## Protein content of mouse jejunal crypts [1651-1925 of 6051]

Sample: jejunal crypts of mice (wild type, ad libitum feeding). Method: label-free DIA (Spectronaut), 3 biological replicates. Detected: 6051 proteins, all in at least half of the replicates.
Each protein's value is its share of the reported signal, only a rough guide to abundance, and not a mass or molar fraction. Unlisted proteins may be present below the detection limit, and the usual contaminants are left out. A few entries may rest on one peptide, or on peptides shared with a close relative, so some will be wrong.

| gene | protein id | protein | abundance (ppm) | seen in |
| --- | --- | --- | --- | --- |
| Anxa7 | Q07076 | Annexin A7 | 96 | 3/3 |
| Smarcd2 | Q99JR8 | SWI/SNF-related matrix-associated actin-dependent regulator of chromatin subfamily D member 2 | 95 | 3/3 |
| P06330 | P06330 | Ig heavy chain V region AC38 205.12 | 95 | 3/3 |
| Selenoh | Q3UQA7 | Selenoprotein H | 95 | 3/3 |
| Usp39 | Q3TIX9 | Ubiquitin carboxyl-terminal hydrolase 39 | 95 | 3/3 |
| Lamtor3 | O88653 | Ragulator complex protein LAMTOR3 | 95 | 3/3 |
| Gadd45gip1 | Q9CR59 | Large ribosomal subunit protein mL64 | 95 | 3/3 |
| Acy1 | Q99JW2 | Aminoacylase-1 | 95 | 3/3 |
| Mgst1 | Q91VS7 | Microsomal glutathione S-transferase 1 | 95 | 3/3 |
| Mrto4 | Q9D0I8 | mRNA turnover protein 4 homolog | 95 | 3/3 |
| Cdc123 | Q8CII2 | Translation initiation factor eIF2 assembly protein | 95 | 3/3 |
| Uchl3 | Q9JKB1 | Ubiquitin carboxyl-terminal hydrolase isozyme L3 | 95 | 3/3 |
| Timm44 | O35857 | Mitochondrial import inner membrane translocase subunit TIM44 | 95 | 3/3 |
| Sel1l | Q9Z2G6 | Protein sel-1 homolog 1 | 95 | 3/3 |
| Adsl | P54822 | Adenylosuccinate lyase | 95 | 3/3 |
| Lgals3 | P16110 | Galectin-3 | 95 | 3/3 |
| Ssbp1 | Q9CYR0 | Single-stranded DNA-binding protein, mitochondrial | 95 | 3/3 |
| Cox20 | Q9D7J4 | Cytochrome c oxidase assembly protein COX20, mitochondrial | 94 | 3/3 |
| Pepd | Q11136 | Xaa-Pro dipeptidase | 94 | 3/3 |
| Tmem19 | Q91W52 | Transmembrane protein 19 | 94 | 3/3 |
| Psmc4 | P54775 | 26S proteasome regulatory subunit 6B | 94 | 3/3 |
| Tial1 | P70318 | Nucleolysin TIAR | 94 | 3/3 |
| Pls1 | Q3V0K9 | Plastin-1 | 94 | 3/3 |
| Klf5 | Q9Z0Z7 | Krueppel-like factor 5 | 94 | 3/3 |
| Ddx27 | Q921N6 | Probable ATP-dependent RNA helicase DDX27 | 94 | 3/3 |
| Gsg1l | D3Z7H4 | Germ cell-specific gene 1-like protein | 94 | 3/3 |
| Mri1 | Q9CQT1 | Methylthioribose-1-phosphate isomerase | 94 | 3/3 |
| Aadac | Q99PG0 | Arylacetamide deacetylase | 94 | 3/3 |
| Cpd | O89001 | Carboxypeptidase D | 94 | 3/3 |
| Septin9 | Q80UG5 | Septin-9 | 94 | 3/3 |
| Ahcyl2 | Q68FL4 | Putative adenosylhomocysteinase 3 | 94 | 3/3 |
| Pacsin2 | Q9WVE8 | Protein kinase C and casein kinase substrate in neurons protein 2 | 94 | 3/3 |
| Surf1 | P09925 | Surfeit locus protein 1 | 94 | 3/3 |
| Napa | Q9DB05 | Alpha-soluble NSF attachment protein | 94 | 3/3 |
| Acot13 | Q9CQR4 | Acyl-coenzyme A thioesterase 13 | 94 | 3/3 |
| Acbd3 | Q8BMP6 | Golgi resident protein GCP60 | 93 | 3/3 |
| Chchd4 | Q8VEA4 | Mitochondrial intermembrane space import and assembly protein 40 | 93 | 3/3 |
| Mrps35 | Q8BJZ4 | Small ribosomal subunit protein mS35 | 93 | 3/3 |
| Cdx2 | P43241 | Homeobox protein CDX-2 | 93 | 3/3 |
| Gmppa | Q922H4 | Mannose-1-phosphate guanylyltransferase regulatory subunit alpha | 93 | 3/3 |
| Exosc5 | Q9CRA8 | Exosome complex component RRP46 | 93 | 3/3 |
| Rab10 | P61027 | Ras-related protein Rab-10 | 93 | 3/3 |
| Crkl | P47941 | Crk-like protein | 93 | 3/3 |
| Pdcd4 | Q61823 | Programmed cell death protein 4 | 93 | 3/3 |
| Scrib | Q80U72 | Protein scribble homolog | 93 | 3/3 |
| Tst | P52196 | Thiosulfate sulfurtransferase | 93 | 3/3 |
| Dpp7 | Q9ET22 | Dipeptidyl peptidase 2 | 93 | 3/3 |
| Bnip1 | Q6QD59 | Vesicle transport protein SEC20 | 93 | 3/3 |
| Igkv6-17 | P01633 | Immunoglobulin kappa chain variable 6-17 | 93 | 3/3 |
| Slirp | Q9D8T7 | SRA stem-loop-interacting RNA-binding protein, mitochondrial | 93 | 3/3 |
| Gclm | O09172 | Glutamate--cysteine ligase regulatory subunit | 93 | 3/3 |
| Spryd4 | Q91WK1 | SPRY domain-containing protein 4 | 93 | 3/3 |
| Atp8b1 | Q148W0 | Phospholipid-transporting ATPase IC | 93 | 3/3 |
| Pdia5 | Q921X9 | Protein disulfide-isomerase A5 | 93 | 3/3 |
| Faf2 | Q3TDN2 | FAS-associated factor 2 | 93 | 3/3 |
| Esrp1 | Q3US41 | Epithelial splicing regulatory protein 1 | 93 | 3/3 |
| Snx1 | Q9WV80 | Sorting nexin-1 | 93 | 3/3 |
| Hibch | Q8QZS1 | 3-hydroxyisobutyryl-CoA hydrolase, mitochondrial | 93 | 3/3 |
| Cstf3 | Q99LI7 | Cleavage stimulation factor subunit 3 | 93 | 3/3 |
| Ugt2b17 | P17717 | UDP-glucuronosyltransferase 2B17 | 93 | 3/3 |
| Ddx6 | P54823 | Probable ATP-dependent RNA helicase DDX6 | 93 | 3/3 |
| Got1 | P05201 | Aspartate aminotransferase, cytoplasmic | 93 | 3/3 |
| Actl6a | Q9Z2N8 | Actin-like protein 6A | 93 | 3/3 |
| Pef1 | Q8BFY6 | Peflin | 92 | 3/3 |
| Cd2ap | Q9JLQ0 | CD2-associated protein | 92 | 3/3 |
| Cpne3 | Q8BT60 | Copine-3 | 92 | 3/3 |
| Nutf2 | P61971 | Nuclear transport factor 2 | 92 | 3/3 |
| Aqp1 | Q02013 | Aquaporin-1 | 92 | 3/3 |
| Sugt1 | Q9CX34 | Protein SGT1 homolog | 92 | 3/3 |
| Magt1 | Q9CQY5 | Dolichyl-diphosphooligosaccharide--protein glycosyltransferase subunit MAGT1 | 92 | 3/3 |
| Ctbp1 | O88712 | C-terminal-binding protein 1 | 92 | 3/3 |
| Rer1 | Q9CQU3 | Protein RER1 | 92 | 3/3 |
| Gar1 | Q9CY66 | H/ACA ribonucleoprotein complex subunit 1 | 92 | 3/3 |
| Pfdn6 | Q03958 | Prefoldin subunit 6 | 92 | 3/3 |
| Psat1 | Q99K85 | Phosphoserine aminotransferase | 92 | 3/3 |
| Naprt | Q8CC86 | Nicotinate phosphoribosyltransferase | 92 | 3/3 |
| Znf207 | Q9JMD0 | BUB3-interacting and GLEBS motif-containing protein ZNF207 | 92 | 3/3 |
| Ndufaf2 | Q59J78 | NADH dehydrogenase [ubiquinone] 1 alpha subcomplex assembly factor 2 | 92 | 3/3 |
| Epb41l2 | O70318 | Band 4.1-like protein 2 | 91 | 3/3 |
| Ifi35 | Q9D8C4 | Interferon-induced 35 kDa protein homolog | 91 | 3/3 |
| Map7 | O88735 | Ensconsin | 91 | 3/3 |
| Ap1g2 | O88512 | AP-1 complex subunit gamma-like 2 | 91 | 3/3 |
| Fkbp3 | Q62446 | Peptidyl-prolyl cis-trans isomerase FKBP3 | 91 | 3/3 |
| Llgl2 | Q3TJ91 | LLGL scribble cell polarity complex component 2 | 91 | 3/3 |
| Chmp2a | Q9DB34 | Charged multivesicular body protein 2a | 91 | 3/3 |
| Smarca4 | Q3TKT4 | SWI/SNF-related matrix-associated actin-dependent regulator of chromatin subfamily A member 4 | 91 | 3/3 |
| Mtnd5 | P03921 | NADH-ubiquinone oxidoreductase chain 5 | 91 | 3/3 |
| S100a6 | P14069 | Protein S100-A6 | 91 | 3/3 |
| Adh4 | Q9QYY9 | All-trans-retinol dehydrogenase [NAD(+)] ADH4 | 91 | 2/3 |
| Rcc1l | Q9CYF5 | RCC1-like G exchanging factor-like protein | 91 | 3/3 |
| Nptn | P97300 | Neuroplastin | 91 | 3/3 |
| Acot7 | Q91V12 | Cytosolic acyl coenzyme A thioester hydrolase | 91 | 3/3 |
| Sec62 | Q8BU14 | Translocation protein SEC62 | 91 | 3/3 |
| Gns | Q8BFR4 | N-acetylglucosamine-6-sulfatase | 91 | 3/3 |
| Sdf4 | Q61112 | 45 kDa calcium-binding protein | 91 | 3/3 |
| Hsph1 | Q61699 | Heat shock protein 105 kDa | 91 | 3/3 |
| Trappc3 | O55013 | Trafficking protein particle complex subunit 3 | 91 | 3/3 |
| Mrpl14 | Q9D1I6 | Large ribosomal subunit protein uL14m | 90 | 3/3 |
| Creb1 | Q01147 | Cyclic AMP-responsive element-binding protein 1 | 90 | 3/3 |
| Sun1 | Q9D666 | SUN domain-containing protein 1 | 90 | 3/3 |
| Polr2a | P08775 | DNA-directed RNA polymerase II subunit RPB1 | 90 | 3/3 |
| Kmt2d | Q6PDK2 | Histone-lysine N-methyltransferase 2D | 90 | 3/3 |
| Glb1 | P23780 | Beta-galactosidase | 90 | 2/3 |
| Nup88 | Q8CEC0 | Nuclear pore complex protein Nup88 | 90 | 3/3 |
| Snap29 | Q9ERB0 | Synaptosomal-associated protein 29 | 90 | 3/3 |
| Eps8l3 | Q91WL0 | Epidermal growth factor receptor kinase substrate 8-like protein 3 | 90 | 3/3 |
| Hnf4g | Q9WUU6 | Hepatocyte nuclear factor 4-gamma | 90 | 3/3 |
| Aamdc | Q8R0P4 | Mth938 domain-containing protein | 90 | 3/3 |
| Fam151a | Q8QZW3 | Protein FAM151A | 90 | 3/3 |
| Ap1s1 | P61967 | AP-1 complex subunit sigma-1A | 90 | 3/3 |
| Mrps27 | Q8BK72 | Small ribosomal subunit protein mS27 | 90 | 3/3 |
| Slc35b2 | Q91ZN5 | Adenosine 3'-phospho 5'-phosphosulfate transporter 1 | 90 | 3/3 |
| Adk | P55264 | Adenosine kinase | 90 | 3/3 |
| Gcg | P55095 | Pro-glucagon | 90 | 3/3 |
| Mrpl50 | Q8VDT9 | Large ribosomal subunit protein mL50 | 90 | 3/3 |
| Polr2l | P62876 | DNA-directed RNA polymerases I, II, and III subunit RPABC5 | 89 | 3/3 |
| Parp9 | Q8CAS9 | Protein mono-ADP-ribosyltransferase PARP9 | 89 | 3/3 |
| Tjp1 | P39447 | Tight junction protein 1 | 89 | 3/3 |
| Ppm1g | Q61074 | Protein phosphatase 1G | 89 | 3/3 |
| Mrpl51 | Q9CPY1 | Large ribosomal subunit protein mL51 | 89 | 2/3 |
| Zc3hav1 | Q3UPF5 | Zinc finger CCCH-type antiviral protein 1 | 89 | 3/3 |
| Cpsf7 | Q8BTV2 | Cleavage and polyadenylation specificity factor subunit 7 | 89 | 3/3 |
| Gorasp2 | Q99JX3 | Golgi reassembly-stacking protein 2 | 89 | 3/3 |
| Sord | Q64442 | Sorbitol dehydrogenase | 89 | 3/3 |
| Nadk2 | Q8C5H8 | NAD kinase 2, mitochondrial | 89 | 3/3 |
| Dpp4 | P28843 | Dipeptidyl peptidase 4 | 89 | 3/3 |
| M6pr | P24668 | Cation-dependent mannose-6-phosphate receptor | 89 | 3/3 |
| Coq3 | Q8BMS4 | Ubiquinone biosynthesis O-methyltransferase, mitochondrial | 89 | 3/3 |
| Frg1 | P97376 | Protein FRG1 | 88 | 3/3 |
| Pgm3 | Q9CYR6 | Phosphoacetylglucosamine mutase | 88 | 3/3 |
| Rhog | P84096 | Rho-related GTP-binding protein RhoG | 88 | 3/3 |
| Apoe | P08226 | Apolipoprotein E | 88 | 3/3 |
| Zc3h14 | Q8BJ05 | Zinc finger CCCH domain-containing protein 14 | 88 | 3/3 |
| Ppif | Q99KR7 | Peptidyl-prolyl cis-trans isomerase F, mitochondrial | 88 | 3/3 |
| Aga | Q64191 | N(4)-(beta-N-acetylglucosaminyl)-L-asparaginase | 88 | 3/3 |
| S100a11 | P50543 | Protein S100-A11 | 88 | 3/3 |
| Rsu1 | Q01730 | Ras suppressor protein 1 | 88 | 3/3 |
| Get3 | O54984 | ATPase GET3 | 88 | 3/3 |
| Pbrm1 | Q8BSQ9 | Protein polybromo-1 | 88 | 3/3 |
| Mogat2 | Q80W94 | 2-acylglycerol O-acyltransferase 2 | 88 | 3/3 |
| Nnt | Q61941 | NAD(P) transhydrogenase, mitochondrial | 88 | 3/3 |
| Cmc2 | Q8K199 | COX assembly mitochondrial protein 2 homolog | 88 | 3/3 |
| Psip1 | Q99JF8 | PC4 and SFRS1-interacting protein | 87 | 3/3 |
| Top2b | Q64511 | DNA topoisomerase 2-beta | 87 | 3/3 |
| Sf3a2 | Q62203 | Splicing factor 3A subunit 2 | 87 | 3/3 |
| Dek | Q7TNV0 | Protein DEK | 87 | 3/3 |
| Twf2 | Q9Z0P5 | Twinfilin-2 | 87 | 3/3 |
| Ctss | O70370 | Cathepsin S | 87 | 3/3 |
| Myo1c | Q9WTI7 | Unconventional myosin-Ic | 87 | 3/3 |
| Kbtbd12 | Q9D618 | Kelch repeat and BTB domain-containing protein 12 | 87 | 2/3 |
| Arfgap2 | Q99K28 | ADP-ribosylation factor GTPase-activating protein 2 | 87 | 3/3 |
| Snx7 | Q9CY18 | Sorting nexin-7 | 87 | 3/3 |
| Itpr3 | P70227 | Inositol 1,4,5-trisphosphate-gated calcium channel ITPR3 | 87 | 3/3 |
| Hsd17b8 | P50171 | (3R)-3-hydroxyacyl-CoA dehydrogenase | 87 | 3/3 |
| Psmb2 | Q9R1P3 | Proteasome subunit beta type-2 | 87 | 3/3 |
| Mrps23 | Q8VE22 | Small ribosomal subunit protein mS23 | 87 | 3/3 |
| Eif4e | P63073 | Eukaryotic translation initiation factor 4E | 87 | 3/3 |
| Acad11 | Q80XL6 | Acyl-CoA dehydrogenase family member 11 | 87 | 3/3 |
| Efl1 | Q8C0D5 | Elongation factor-like GTPase 1 | 87 | 3/3 |
| Sypl1 | O09117 | Synaptophysin-like protein 1 | 87 | 3/3 |
| Purb | O35295 | Transcriptional regulator protein Pur-beta | 87 | 3/3 |
| Mtco1 | P00397 | Cytochrome c oxidase subunit 1 | 87 | 3/3 |
| Atxn2l | Q7TQH0 | Ataxin-2-like protein | 86 | 3/3 |
| Ndufa7 | Q9Z1P6 | NADH dehydrogenase [ubiquinone] 1 alpha subcomplex subunit 7 | 86 | 3/3 |
| Gsn | P13020 | Gelsolin | 86 | 3/3 |
| Raver1 | Q9CW46 | Ribonucleoprotein PTB-binding 1 | 86 | 3/3 |
| Slc30a7 | Q9JKN1 | Zinc transporter 7 | 86 | 3/3 |
| Pusl1 | A2ADA5 | tRNA pseudouridine synthase-like 1 | 86 | 2/3 |
| Ythdf3 | Q8BYK6 | YTH domain-containing family protein 3 | 86 | 3/3 |
| Cherp | Q8CGZ0 | Calcium homeostasis endoplasmic reticulum protein | 86 | 3/3 |
| Vamp3 | P63024 | Vesicle-associated membrane protein 3 | 86 | 3/3 |
| Ehd4 | Q9EQP2 | EH domain-containing protein 4 | 86 | 3/3 |
| Myl9 | Q9CQ19 | Myosin regulatory light polypeptide 9 | 86 | 3/3 |
| Hk2 | O08528 | Hexokinase-2 | 86 | 3/3 |
| Rmdn1 | Q9DCV4 | Regulator of microtubule dynamics protein 1 | 86 | 3/3 |
| Nat10 | Q8K224 | RNA cytidine acetyltransferase | 86 | 3/3 |
| Man1a2 | P39098 | Mannosyl-oligosaccharide 1,2-alpha-mannosidase IB | 86 | 3/3 |
| Uap1 | Q91YN5 | UDP-N-acetylhexosamine pyrophosphorylase | 86 | 3/3 |
| Utp4 | Q8R2N2 | U3 small nucleolar RNA-associated protein 4 homolog | 86 | 3/3 |
| Capn7 | Q9R1S8 | Calpain-7 | 85 | 2/3 |
| Prkcd | P28867 | Protein kinase C delta type | 85 | 3/3 |
| Tapbpl | Q8VD31 | Tapasin-related protein | 85 | 3/3 |
| Cyp4f3 | Q99N16 | Cytochrome P450 4F3 | 85 | 3/3 |
| Larp4b | Q6A0A2 | La-related protein 4B | 85 | 3/3 |
| Mrps25 | Q9D125 | Small ribosomal subunit protein mS25 | 85 | 3/3 |
| Bzw2 | Q91VK1 | eIF5-mimic protein 1 | 85 | 3/3 |
| Mrps2 | Q924T2 | Small ribosomal subunit protein uS2m | 85 | 3/3 |
| Pde6d | O55057 | Retinal rod rhodopsin-sensitive cGMP 3',5'-cyclic phosphodiesterase subunit delta | 85 | 3/3 |
| Pmpca | Q9DC61 | Mitochondrial-processing peptidase subunit alpha | 85 | 3/3 |
| Snx6 | Q6P8X1 | Sorting nexin-6 | 85 | 3/3 |
| Ncstn | P57716 | Nicastrin | 85 | 3/3 |
| Cox7a1 | P56392 | Cytochrome c oxidase subunit 7A1, mitochondrial | 85 | 3/3 |
| Comtd1 | Q8BIG7 | Catechol O-methyltransferase domain-containing protein 1 | 85 | 3/3 |
| Fech | P22315 | Ferrochelatase, mitochondrial | 85 | 3/3 |
| Hp1bp3 | Q3TEA8 | Heterochromatin protein 1-binding protein 3 | 84 | 3/3 |
| Dctn1 | O08788 | Dynactin subunit 1 | 84 | 3/3 |
| Slc25a13 | Q9QXX4 | Electrogenic aspartate/glutamate antiporter SLC25A13, mitochondrial | 84 | 3/3 |
| Mrps6 | P58064 | Small ribosomal subunit protein bS6m | 84 | 3/3 |
| Cd74 | P04441 | H-2 class II histocompatibility antigen gamma chain | 84 | 3/3 |
| Xrn2 | Q9DBR1 | 5'-3' exoribonuclease 2 | 84 | 3/3 |
| Ncbp1 | Q3UYV9 | Nuclear cap-binding protein subunit 1 | 84 | 3/3 |
| Tpp2 | Q64514 | Tripeptidyl-peptidase 2 | 84 | 3/3 |
| Gsk3b | Q9WV60 | Glycogen synthase kinase-3 beta | 84 | 3/3 |
| Pglyrp1 | O88593 | Peptidoglycan recognition protein 1 | 84 | 3/3 |
| Sart1 | Q9Z315 | U4/U6.U5 tri-snRNP-associated protein 1 | 84 | 3/3 |
| Mrpl11 | Q9CQF0 | Large ribosomal subunit protein uL11m | 84 | 3/3 |
| Mettl26 | Q9DCS2 | Methyltransferase-like 26 | 84 | 3/3 |
| Abcb8 | Q9CXJ4 | Mitochondrial potassium channel ATP-binding subunit | 84 | 3/3 |
| Naa20 | P61600 | N-alpha-acetyltransferase 20 | 84 | 3/3 |
| Sgta | Q8BJU0 | Small glutamine-rich tetratricopeptide repeat-containing protein alpha | 84 | 3/3 |
| Mrpl58 | Q8R035 | Large ribosomal subunit protein mL62 | 84 | 3/3 |
| Abcg5 | Q99PE8 | ATP-binding cassette sub-family G member 5 | 84 | 3/3 |
| Bcl2l14 | Q9CPT0 | Apoptosis facilitator Bcl-2-like protein 14 | 84 | 3/3 |
| Reps1 | O54916 | RalBP1-associated Eps domain-containing protein 1 | 83 | 3/3 |
| Tax1bp3 | Q9DBG9 | Tax1-binding protein 3 | 83 | 3/3 |
| Dab2ip | Q3UHC7 | Disabled homolog 2-interacting protein | 83 | 3/3 |
| Gcdh | Q60759 | Glutaryl-CoA dehydrogenase, mitochondrial | 83 | 3/3 |
| Polr1c | P52432 | DNA-directed RNA polymerases I and III subunit RPAC1 | 83 | 3/3 |
| Fen1 | P39749 | Flap endonuclease 1 | 83 | 3/3 |
| Fam20b | Q8VCS3 | Glycosaminoglycan xylosylkinase | 83 | 3/3 |
| Selenof | Q9ERR7 | Selenoprotein F | 83 | 3/3 |
| P01631 | P01631 | Ig kappa chain V-II region 26-10 | 83 | 3/3 |
| Kgd4 | Q9CQX8 | Alpha-ketoglutarate dehydrogenase component 4 | 83 | 3/3 |
| Smc4 | Q8CG47 | Structural maintenance of chromosomes protein 4 | 83 | 3/3 |
| Klhl9/Klhl13 | Q6ZPT1 | Kelch-like protein 9 | 83 | 3/3 |
| Rab27b | Q99P58 | Ras-related protein Rab-27B | 83 | 3/3 |
| Dhrs11 | Q3U0B3 | Dehydrogenase/reductase SDR family member 11 | 83 | 3/3 |
| Slc35b3 | Q922Q5 | Adenosine 3'-phospho 5'-phosphosulfate transporter 2 | 83 | 3/3 |
| Dag1 | Q62165 | Dystroglycan 1 | 83 | 3/3 |
| Galnt1 | O08912 | Polypeptide N-acetylgalactosaminyltransferase 1 | 83 | 3/3 |
| Nup93 | Q8BJ71 | Nuclear pore complex protein Nup93 | 82 | 3/3 |
| Mrps26 | Q80ZS3 | Small ribosomal subunit protein mS26 | 82 | 3/3 |
| Fdx1 | P46656 | Adrenodoxin, mitochondrial | 82 | 3/3 |
| Lsm4 | Q9QXA5 | U6 snRNA-associated Sm-like protein LSm4 | 82 | 3/3 |
| Cryzl2 | Q3UNZ8 | Quinone oxidoreductase-like protein 2 | 82 | 3/3 |
| Fancm | Q8BGE5 | Fanconi anemia group M protein homolog | 82 | 3/3 |
| Glrx5 | Q80Y14 | Glutaredoxin-related protein 5, mitochondrial | 82 | 3/3 |
| Brix1 | Q9DCA5 | Ribosome biogenesis protein BRX1 homolog | 82 | 3/3 |
| Brd8 | Q8R3B7 | Bromodomain-containing protein 8 | 82 | 3/3 |
| Sar1b | Q9CQC9 | Small COPII coat GTPase SAR1B | 82 | 3/3 |
| Uba5 | Q8VE47 | Ubiquitin-like modifier-activating enzyme 5 | 82 | 3/3 |
| Cyp3a11 | Q64459 | Cytochrome P450 3A11 | 82 | 3/3 |
| Cpsf3 | Q9QXK7 | Cleavage and polyadenylation specificity factor subunit 3 | 82 | 3/3 |
| Bag1 | Q60739 | BAG family molecular chaperone regulator 1 | 81 | 3/3 |
| H2ac21 | Q64522 | Histone H2A type 2-B | 81 | 3/3 |
| Tatdn1 | Q6P8M1 | Deoxyribonuclease TATDN1 | 81 | 3/3 |
| Tsfm | Q9CZR8 | Elongation factor Ts, mitochondrial | 81 | 3/3 |
| Nup107 | Q8BH74 | Nuclear pore complex protein Nup107 | 81 | 3/3 |
| Ppig | A2AR02 | Peptidyl-prolyl cis-trans isomerase G | 81 | 3/3 |
| Snx9 | Q91VH2 | Sorting nexin-9 | 81 | 3/3 |
| Mrpl4 | Q9DCU6 | Large ribosomal subunit protein uL4m | 81 | 3/3 |
| Dr1 | Q91WV0 | Protein Dr1 | 81 | 3/3 |
| Ugt1a1 | Q63886 | UDP-glucuronosyltransferase 1A1 | 81 | 3/3 |
| Ppp1r7 | Q3UM45 | Protein phosphatase 1 regulatory subunit 7 | 81 | 3/3 |
| Wdr5 | P61965 | WD repeat-containing protein 5 | 81 | 3/3 |
| Amacr | O09174 | Alpha-methylacyl-CoA racemase | 81 | 3/3 |
| Lsm6 | P62313 | U6 snRNA-associated Sm-like protein LSm6 | 81 | 3/3 |
| Cxadr | P97792 | Coxsackievirus and adenovirus receptor homolog | 81 | 3/3 |
| Anp32e | P97822 | Acidic leucine-rich nuclear phosphoprotein 32 family member E | 81 | 3/3 |
| Tmem254 | P0DN89 | Transmembrane protein 254 | 81 | 3/3 |
| Icmt | Q9EQK7 | Protein-S-isoprenylcysteine O-methyltransferase | 80 | 3/3 |
| Rnf213 | E9Q555 | E3 ubiquitin-protein ligase RNF213 | 80 | 3/3 |
| Ilk | O55222 | Scaffold protein ILK | 80 | 3/3 |
| Tmem205 | Q91XE8 | Transmembrane protein 205 | 80 | 3/3 |
| Pecr | Q99MZ7 | Peroxisomal trans-2-enoyl-CoA reductase | 80 | 3/3 |
| Agpat2 | Q8K3K7 | 1-acyl-sn-glycerol-3-phosphate acyltransferase beta | 80 | 3/3 |
| Naa50 | Q6PGB6 | N-alpha-acetyltransferase 50 | 80 | 3/3 |
| Rac2 | Q05144 | Ras-related C3 botulinum toxin substrate 2 | 80 | 3/3 |
| Pafah1b2 | Q61206 | Platelet-activating factor acetylhydrolase IB subunit alpha2 | 80 | 3/3 |
| Foxk1 | P42128 | Forkhead box protein K1 | 80 | 3/3 |
| Pak1 | O88643 | Serine/threonine-protein kinase PAK 1 | 80 | 3/3 |
| Ap3s1 | Q9DCR2 | AP-3 complex subunit sigma-1 | 80 | 3/3 |
| Psmd6 | Q99JI4 | 26S proteasome non-ATPase regulatory subunit 6 | 80 | 3/3 |
| Ube2e1/Ube2e3/Ube2e2 | P52482 | Ubiquitin-conjugating enzyme E2 E1 | 80 | 2/3 |
| Rbm38 | Q62176 | RNA-binding protein 38 | 80 | 3/3 |